== Mesocricetus auratus mif (Macrophage migration inhibitory factor) ==

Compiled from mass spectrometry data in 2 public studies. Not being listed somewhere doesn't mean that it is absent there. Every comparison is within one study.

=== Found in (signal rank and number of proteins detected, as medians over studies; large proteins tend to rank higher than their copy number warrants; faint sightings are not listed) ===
* inferior colliculus; rank 160 of 5000 (1 study)
* BHK-21 cells; rank 2400 of 7000 (1 study)

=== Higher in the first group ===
* 4 °C cold exposure vs 37 °C [hamster BHK-21 fibroblast cells]: 1.3× (n=4)